**ANAPC10 – Anaphase-promoting complex subunit 10 in Homo sapiens**

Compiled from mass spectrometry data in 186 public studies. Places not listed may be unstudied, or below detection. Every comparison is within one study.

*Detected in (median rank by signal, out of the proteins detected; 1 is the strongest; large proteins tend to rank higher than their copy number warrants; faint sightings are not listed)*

* Flp-In T-REx 293 cells | no. 2600 of 8300 (1 study)
* MD55A3 cells | no. 2800 of 7700 (1 study)
* K029A cells | no. 2600 of 6600 (1 study)
* 2-cell embryo | no. 2600 of 6100 (1 study)
* H4 neuroglioma cells | no. 2100 of 3500 (1 study)
* SK-N-BE(2) cells | no. 3100 of 7600 (1 study)
* midbrain organoids | no. 3000 of 6300 (1 study)
* MFM223 and MDA-MB-231 cells | no. 3300 of 6900 (1 study)
* A549 cells (Homo sapiens with Influenza A virus) | no. 3600 of 8600 (3 studies, 3000 to 5200)
* CD4+ T cells | no. 3500 of 7700 (1 study)
* AML cells | no. 3400 of 6600 (1 study)
* SK-MEL-2 cells | no. 3900 of 8000 (1 study)
* colon | no. 3000 of 4800 (1 study)
* T-ALL cells | no. 3800 of 7500 (1 study)
* LPS141 cells | no. 4000 of 8200 (1 study)
* PEO1 cells | no. 3600 of 6300 (1 study)
* giant cell tumor of bone cells | no. 3900 of 7000 (1 study)
* QBI-293 cells | no. 4000 of 7000 (1 study)
* HEK293T cells | no. 4000 of 7300 (15 studies, middle half 3600 to 4300)
* Panc-1 cells | no. 4000 of 7200 (4 studies, 3000 to 5400)
* T-REx-293 cells | no. 4500 of 8900 (1 study)
* HFFF2 cells (Homo sapiens with Human betaherpesvirus 5) | no. 3900 of 6800 (1 study)
* SW480 cells | no. 4200 of 7900 (3 studies, 4200 to 4700)
* THP-1 cells | no. 3900 of 6600 (2 studies, 3700 to 4000)
* head and neck squamous cell carcinoma tumor | no. 4600 of 9200 (1 study)
* A431 cells | no. 4300 of 8000 (2 studies, 3900 to 4800)
* BLM cells | no. 4300 of 7700 (1 study)
* SK-MEL-147 cells | no. 4300 of 8000 (1 study)
* 293T cells (Homo sapiens with Severe acute respiratory syndrome coronavirus 2) | no. 4200 of 7600 (1 study)
* HFFF-TERT fibroblasts (Homo sapiens with Human betaherpesvirus 5) | no. 4100 of 7000 (2 studies, 3600 to 4600)
* Jurkat cells | no. 4200 of 7500 (8 studies, middle half 3600 to 4700)
* RKO cells | no. 4000 of 6500 (2 studies, 3600 to 4300)
* 293T cells | no. 4300 of 7600 (1 study)
* OV81.2 cells | no. 4200 of 7200 (1 study)
* Hs 578T cells | no. 3700 of 5500 (1 study)
* SNU-C5 cells (Homo sapiens with Escherichia coli) | no. 4700 of 9100 (1 study)
* NCI-H2030 cells | no. 4400 of 7900 (1 study)
* K562 cells | no. 4200 of 7100 (13 studies, middle half 3600 to 5100)
* osteosarcoma cells | no. 4300 of 7100 (1 study)
* A375R cells | no. 3800 of 5600 (1 study)
* SNU-C5 cells | no. 4500 of 8000 (1 study)
* Ramos cells | no. 4200 of 6700 (2 studies)
* T cells | no. 3700 of 5400 (1 study)
* DLD-1 cells | no. 4900 of 9300 (2 studies, 4200 to 5600)
* SW620 cells | no. 4300 of 7200 (2 studies, 4200 to 4500)
* bone marrow mesenchymal stem cells | no. 4300 of 7100 (1 study)
* MDA-MB-231 cells | no. 3900 of 5900 (7 studies, 2600 to 5600)
* EBC-1 cells | no. 4300 of 7100 (1 study)
* MCF-7 cells | no. 4500 of 7800 (4 studies, 4200 to 5300)
* HFFF2 cells | no. 4200 of 6700 (1 study)
* Calu-3 cells (Homo sapiens with Severe acute respiratory syndrome coronavirus 2) | no. 4500 of 7400 (1 study)
* HEK293 cells | no. 4500 of 7500 (21 studies, middle half 3600 to 4800)
* TIG-3 cells | no. 4300 of 6700 (1 study)
* HEK293 Flp-In cells | no. 4800 of 8400 (1 study)
* neural stem cells | no. 4800 of 8400 (2 studies, 3900 to 5600)
* U2OS cells | no. 4900 of 8700 (3 studies, 4700 to 5200)
* A375 cells | no. 4400 of 7100 (4 studies, 3600 to 5700)
* H460 cells | no. 4300 of 6500 (1 study)
* NCI-H1975 cells | no. 4700 of 7900 (1 study)
* luminal progenitor cells | no. 4100 of 5800 (1 study)
* HT-29 cells | no. 4900 of 8600 (2 studies, 3100 to 6700)
* fibroblasts | no. 4600 of 7600 (1 study)
* A549 cells | no. 5100 of 9300 (3 studies, 4400 to 5300)
* trophectoderm-like cells | no. 5000 of 8600 (1 study)
* embryonic stem cells | no. 4600 of 7200 (1 study)
* Calu-3 cells | no. 4700 of 7400 (1 study)
* MIA PaCa-2 cells | no. 4500 of 6900 (4 studies, 4200 to 4700)
* MOLT-4 cells | no. 4300 of 6100 (1 study)
* jejunal enteroids | no. 4500 of 6700 (1 study)
* Caco-2 cells (Homo sapiens with Severe acute respiratory syndrome coronavirus 2) | no. 4700 of 7400 (1 study)
* KM12SM cells | no. 4500 of 6700 (1 study)
* Caco-2 cells | no. 4700 of 7400 (1 study)
* induced neurons | no. 5000 of 8100 (2 studies, 3600 to 6300)
* mesenchymal stem cells | no. 4800 of 7500 (1 study)
* D283 Med cells | no. 5400 of 9600 (1 study)
* PC-3 cells | no. 4900 of 7700 (2 studies, 4300 to 5400)
* cancer cell lines | no. 4700 of 7300 (1 study)
* Huh7 cells (Homo sapiens with Severe acute respiratory syndrome coronavirus 2) | no. 4900 of 7600 (1 study)
* osteoblasts | no. 4700 of 7100 (1 study)
* HAP1 cells | no. 4800 of 7400 (6 studies, 4500 to 5400)
* GP2d cells | no. 4600 of 6700 (1 study)
* Flp-In 293 cells | no. 4900 of 7700 (1 study)
* iPSC-derived cardiomyocytes | no. 5900 of 11000 (1 study)
* colon organoids | no. 4900 of 7500 (1 study)
* HCT116 cells | no. 5100 of 8100 (8 studies, middle half 4600 to 5700)
* MV4-11 cells | no. 5200 of 8400 (2 studies, 4000 to 6400)
* lymphoma cell lines | no. 5400 of 9100 (1 study)
* SH-SY5Y cells | no. 5300 of 8600 (6 studies, 4400 to 5700)
* OV231 cells | no. 4800 of 7200 (1 study)
* PSN1 cells | no. 5400 of 8900 (1 study)
* HMy2.C1R cells | no. 5100 of 7700 (1 study)
* SW1463 cells | no. 5400 of 8600 (1 study)
* induced pluripotent stem cells | no. 5200 of 7900 (8 studies, middle half 4700 to 5700)
* NCI-H1568 cells | no. 5000 of 7200 (1 study)
* melanoma cells | no. 5100 of 7400 (1 study)
* LP-1 cells | no. 5300 of 8100 (1 study)
* LNCaP cells | no. 5600 of 8800 (1 study)
* MCF10A cells | no. 5400 of 8300 (2 studies, 5000 to 5800)
* HT-1080 cells | no. 5400 of 8200 (3 studies, 3200 to 6000)
* Merkel cell carcinoma xenograft tumor (Homo sapiens with Mus musculus) | no. 6200 of 11000 (1 study)
* RC-K8 cells | no. 5300 of 7800 (1 study)
* HepG2 cells | no. 5500 of 8200 (7 studies, 3300 to 5800)
* Mast97 cells | no. 5600 of 8700 (1 study)
* colorectal tumor | no. 6000 of 10000 (1 study)
* cerebral organoids | no. 5400 of 7800 (1 study)
* MAST109 cells | no. 5800 of 8700 (1 study)
* NALM-6 cells | no. 5600 of 8100 (1 study)
* Huh7 cells | no. 5600 of 8200 (3 studies, 4900 to 6300)
* lentoid bodies | no. 5900 of 8700 (1 study)
* IMR-90 cells | no. 5900 of 8500 (1 study)
* KCNR cells | no. 6100 of 8700 (1 study)
* embryoid bodies | no. 6400 of 9500 (1 study)
* NCI-H660 cells | no. 6400 of 9500 (1 study)
* 1321N1 cells | no. 7400 of 11000 (1 study)

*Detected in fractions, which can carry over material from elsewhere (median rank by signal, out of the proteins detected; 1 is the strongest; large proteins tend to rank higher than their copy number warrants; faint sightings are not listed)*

* HEK293 cells, nucleoplasm | no. 1100 of 4000 (1 study)
* HEK293T cells, microsomes | no. 1500 of 5600 (1 study)

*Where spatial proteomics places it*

* nucleus | U2OS cells, Flp-In 293 cells, iNeurons

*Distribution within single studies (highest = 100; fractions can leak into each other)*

* autonomic ganglia cancer cell lines 100, bone cancer cell lines 92, esophagus cancer cell lines 84, soft tissue cancer cell lines 79, down to pleura cancer cell lines 49
* CAL-51 cells 100, BT-20 cells 91, HCC38 cells 85, HCC1143 cells 76, down to HCC1419 cells 57
* fractions of neural stem cells: nucleus 100, whole 32, cytosol 18
* fractions of HEK293T cells: microsomes 100, whole 73, SEC61b-positive ER membrane vesicles 48

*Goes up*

* human induced pluripotent stem cell-derived retinal pigment epithelium monolayers; 12 h after enzymatic dissociation vs undissociated monolayer: 1.4x (n=3)
* human induced pluripotent stem cell-derived retinal pigment epithelium monolayers; 48 h after enzymatic dissociation vs undissociated monolayer: 1.4x (n=3)
* human SH-SY5Y neuroblastoma cells; heterozygous USP7 knockout vs wild type, undifferentiated: 1.7x (n=3)

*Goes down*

* human acute myeloid leukaemia cells; TGS1 knockdown vs control shRNA: 2.1x (n=3)
* human neural stem cells differentiated in culture for 14 days vs human neural stem cells in culture; 14 days of differentiation (PBS) vs undifferentiated: 1.5x (n=3)
* human HEK293 cells; SDHA knockout vs control: 2.1x (n=3)
* proliferative early-passage human IMR90 lung fibroblasts; Inflachromene (5 days) vs untreated: 1.5x (n=3)
* human IMR90 lung fibroblasts; replicative senescence vs proliferative cells: 1.6x (n=4)
* human hiPSC-derived Ngn2-induced neurons vs human hiPSCs; Ngn2-induced neurons (18 days) vs hiPSCs: 2.4x (n=2)
* H9 human embryonic stem cells differentiating into induced neurons by NGN2 induction; day 6 vs day 0 of neuronal differentiation: 1.4x (n=2)
* H9 human embryonic stem cells differentiating into induced neurons by NGN2 induction; day 8 vs day 0 of neuronal differentiation: 1.5x (n=2)
* H9 human embryonic stem cells differentiating into induced neurons by NGN2 induction; day 10 vs day 0 of neuronal differentiation: 1.6x (n=2)
* H9 human embryonic stem cells differentiating into induced neurons by NGN2 induction; day 12 vs day 0 of neuronal differentiation: 1.7x (n=2)
* human iPSC-derived cells carrying doxycycline-inducible NGN2, cultured feeder-free; day 7 of neuronal induction vs undifferentiated iPSCs: 1.9x (n=3)
* human iPSC-derived cells carrying doxycycline-inducible NGN2, cultured feeder-free; day 14 of neuronal induction vs undifferentiated iPSCs: 1.6x (n=3)
* human Ff-I01 iPSCs differentiated into hepatocyte-like cells in 2D culture; day 13 of differentiation vs day 0 iPSCs: 1.7x (n=3)
* human Ff-I01 iPSCs differentiated into hepatocyte-like cells in 2D culture; day 21 of differentiation vs day 0 iPSCs: 1.8x (n=3)
* human MDA-MB-231 breast cancer cells; palbociclib (7 days) vs DMSO, in serum-containing medium: 1.4x (n=2)
* human MDA-MB-231 breast cancer cells; palbociclib (7 days) vs DMSO, serum-free medium for the last 24 h: 1.3x (n=3)
* pancreatic cells differentiated in vitro from human embryonic stem cell line HUES8; day 59 duct-like organoids vs day 13 pancreatic progenitors: 1.3x (n=3)
* human SH-SY5Y neuroblastoma cells; differentiation for 10 days vs undifferentiated, wild type: 1.6x (n=3)
* human U251 glioblastoma cells under continuous temozolomide treatment; temozolomide for 6 days vs untreated: 1.8x (n=5)
* human WI-38 fibroblast cells; aging vs control: 1.8x

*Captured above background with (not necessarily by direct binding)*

* streptavidin pull-downs from human cultured cells expressing BirA*-Flag fusions; PHB2-BirA*-Flag pull-down vs BirA*-Flag alone: 6.8x (n=3)
* anti-IGF2BP3 or control IgG immunoprecipitates from human HCT116 cells; anti-IGF2BP3 pull-down vs control IgG, DMSO vehicle: quantified only in IGF2BP3 DMSO (n=3)
* anti-IGF2BP3 or control IgG immunoprecipitates from human HCT116 cells; anti-IGF2BP3 pull-down with RNase wash vs control IgG, DMSO vehicle: quantified only in IGF2BP3 DMSO RNase (n=3)
* Strep-Tactin pull-downs from human HEK293T cell lysate; H1.2 pull-down vs empty beads: 39x (n=3)
* StcE E447D mucin pull-downs from human K562 leukemia cell lysate vs human K562 leukemia cell lysate; StcE E447D pull-down vs unenriched lysate: 16x (n=3)
* anti-RPA70 immunoprecipitates from FACS-sorted G1-phase human U-2 OS FUCCI cells vs anti-IgG control immunoprecipitates from FACS-sorted G1-phase human U-2 OS FUCCI cells; RPA70 pull-down vs IgG control: quantified only in RPA70 IP (n=4)

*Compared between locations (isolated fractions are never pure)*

* Homo sapiens CD4+ T cells; nucleus vs cytosol, resting cells: 1.6x higher (n=3)
* human HEK293T cells expressing cleavable epitope-tagged SEC61b; microsomes vs cell lysate: 1.3x higher (n=3)
* Homo sapiens; HepG2 cells vs PH5CH hepatocytes: 1.5x lower (n=3)
* human neural stem cells; nucleus vs whole cell input: 3.1x higher (n=4)
* human neural stem cells; nucleus vs cytosol: 5.4x higher (n=4)

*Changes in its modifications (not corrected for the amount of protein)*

* T3 phosphorylation (Q9UM13): human SW-480 colorectal adenocarcinoma cells; LB-100 (4 µM, 12 h) vs untreated: 2.9x higher (n=4)